## Camk4 (Calcium/calmodulin-dependent protein kinase type IV) in Rattus norvegicus

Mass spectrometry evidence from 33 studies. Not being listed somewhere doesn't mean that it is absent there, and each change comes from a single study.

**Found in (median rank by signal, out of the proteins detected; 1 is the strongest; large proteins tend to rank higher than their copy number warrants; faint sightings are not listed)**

cerebellum molecular layer  #440 of 5100 (1 study)
spermatids  #440 of 4200 (1 study)
spermatocytes  #720 of 4300 (1 study)
thymus  #690 of 3800 (1 study)
testis  #730 of 3000 (4 studies, 270 to 930)
frontal cortex  #1100 of 5800 (2 studies, 1000 to 1300)
neocortex  #880 of 3300 (1 study)
brain  #870 of 3000 (8 studies, middle half 720 to 1200)
lateral septum  #990 of 3800 (1 study)
cerebellar white matter  #1100 of 4900 (1 study)
nucleus accumbens  #1300 of 5900 (2 studies)
INS-1E cells  #1900 of 10000 (1 study)
visual cortex  #830 of 1900 (1 study)
hippocampus  #1300 of 4600 (8 studies, middle half 1100 to 1300)
medial prefrontal cortex  #1500 of 4500 (1 study)
cerebral cortex  #1600 of 3900 (1 study)
medial amygdala  #1800 of 4500 (1 study)
cortical neurons  #2300 of 4700 (1 study)
Sertoli cells  #2600 of 4400 (1 study)
neurointermediate lobe of pituitary  #3200 of 6800 (1 study)
spinal cord  #3700 of 6200 (3 studies, 2200 to 4100)

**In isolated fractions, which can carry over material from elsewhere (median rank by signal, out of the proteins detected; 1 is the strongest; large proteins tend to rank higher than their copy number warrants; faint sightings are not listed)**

frontal cortex, synaptosomes  #980 of 6700 (1 study)
INS-1E cells, cytoplasm  #1000 of 6800 (1 study)

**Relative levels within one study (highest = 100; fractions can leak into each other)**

brain 100, testis 65, spleen 10
testis 100
fractions of INS-1E cells: cytoplasm 100, whole 41, nucleus 3, membranes 2

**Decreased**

right cerebral cortex of adult rats; MCAO with 1 day reperfusion vs sham: 1.6-fold (n=4)
right cerebral cortex of adult rats; MCAO with 14 days reperfusion vs sham: 1.8-fold (n=4)
hippocampus of 8.5-month-old male rats; NHE6 knockout vs wild type: 1.5-fold (n=7)

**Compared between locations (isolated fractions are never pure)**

Rattus norvegicus INS-1E cells; cytoplasm vs total lysate: 1.9-fold higher (n=3)
Rattus norvegicus INS-1E cells; membrane fraction vs total lysate: 24-fold lower (n=3)
Rattus norvegicus INS-1E cells; nucleus vs total lysate: 16-fold lower (n=3)
Rattus norvegicus; liver vs brain: quantified only in brain (n=8, technical repeats)
Rattus norvegicus; testis vs liver, both fresh frozen: quantified only in testis frozen (n=4)
Rattus norvegicus; testis vs kidney: quantified only in testis (n=4)